## Lfng Beta-1,3-N-acetylglucosaminyltransferase lunatic fringe in Mus musculus

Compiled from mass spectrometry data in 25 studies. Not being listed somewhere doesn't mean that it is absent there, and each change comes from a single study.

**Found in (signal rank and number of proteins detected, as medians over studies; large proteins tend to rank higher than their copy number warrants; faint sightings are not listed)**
• cerebrospinal fluid  rank 290 of 1100 (7 studies, 180 to 460)
• amniotic fluid  rank 220 of 530 (1 study)
• ascites  rank 620 of 1500 (2 studies, 570 to 660)
• blood plasma  rank 1300 of 2400 (1 study)
• CD8 T cells  rank 3800 of 6700 (2 studies, 3700 to 4000)
• kidney  rank 4300 of 6800 (1 study)
• embryonic fibroblasts  rank 5400 of 8800 (1 study)

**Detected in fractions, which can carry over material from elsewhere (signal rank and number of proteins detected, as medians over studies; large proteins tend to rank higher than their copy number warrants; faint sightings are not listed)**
• 8661 pancreatic cancer cells, culture medium  rank 210 of 2600 (1 study)
• bone marrow neutrophils, neutrophil extracellular traps (Mus musculus with SFTS virus)  rank 540 of 4200 (1 study)
• brain endothelial cells, culture medium  rank 380 of 2000 (1 study)
• MC38 cells, culture medium  rank 390 of 1800 (1 study)
• astrocytes, culture medium  rank 740 of 3400 (1 study)
• pancreatic cancer cells, culture medium  rank 680 of 2800 (1 study)

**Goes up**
• FOXK1 overexpression vs empty vector, both activated with CD3/CD28 for 24 h, in primary CD4+ T cells from mice transduced with a Foxk1 vector vs primary CD4+ T cells from mice transduced with an empty vector: 1.6× (n=4)
• old (24 months) vs young (3 months), in whole lung of C57BL/6 mice: quantified only in old (n=4)
• proximal tubule megalin deletion vs Cre-negative control, before cardiac arrest and CPR, in 24 h urine collections from adult LRP2(fl/fl);apoE-Cre mice: 17× (n=2)

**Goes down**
• trametinib plus nintedanib (7 days) vs untreated, in secreted proteins in concentrated culture supernatant of mouse 9091 pancreatic cancer cells: quantified only in 9091 control (n=3)
• CD3/CD28 activation for 24 h vs non-stimulated, empty vector, in primary CD4+ T cells from mice transduced with an empty vector: 1.6× (n=4)
• BB94 vs DMSO, in conditioned medium of cultured pancreatic cancer cells derived from KPCP mouse tumors: 1.6× (n=3)
• DMXAA (4 h) vs DMSO, in serum-free conditioned medium of mouse RAW264.7 macrophage cells: 3.3× (n=3)